**Danio rerio Cytoplasmic dynein 1 heavy chain 1 (dync1h1)**

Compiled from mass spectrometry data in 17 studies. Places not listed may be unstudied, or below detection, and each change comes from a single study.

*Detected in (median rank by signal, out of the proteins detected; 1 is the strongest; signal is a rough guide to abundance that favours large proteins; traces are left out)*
* sperm: no. 48 of 4700 (1 study)
* gastrointestinal tract: no. 100 of 1700 (1 study)
* atrium: no. 240 of 5300 (1 study)
* ventricle: no. 240 of 5000 (1 study)
* gut: no. 110 of 480 (1 study)
* larva: no. 390 of 3700 (2 studies, 290 to 500)
* embryo: no. 220 of 1000 (2 studies, 140 to 290)
* PAC2 cells: no. 640 of 6400 (1 study)
* eye: no. 450 of 2700 (1 study)
* tectum and habenula: no. 410 of 720 (1 study)
* telencephalon: no. 410 of 700 (1 study)
* larval trunk: no. 1400 of 5700 (1 study)
* liver: no. 1400 of 5200 (1 study)
* testis: no. 630 of 1100 (1 study)

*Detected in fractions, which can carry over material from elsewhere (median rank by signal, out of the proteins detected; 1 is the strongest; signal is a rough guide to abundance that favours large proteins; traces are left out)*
* retina photoreceptors, outer segments: no. 95 of 1000 (1 study)
* lens, cortex: no. 270 of 1600 (1 study)
* lens, nucleus: no. 290 of 1500 (1 study)
* skeletal muscle, mitochondria: no. 290 of 1100 (1 study)

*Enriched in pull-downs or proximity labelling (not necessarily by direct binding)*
* ventricles of adult zebrafish hearts | fully decellularized vs native whole ventricles | quantified only in fully decellularized (n=3)
* ventricles of adult zebrafish hearts | half-decellularized vs native whole ventricles | quantified only in half decellularized (n=3)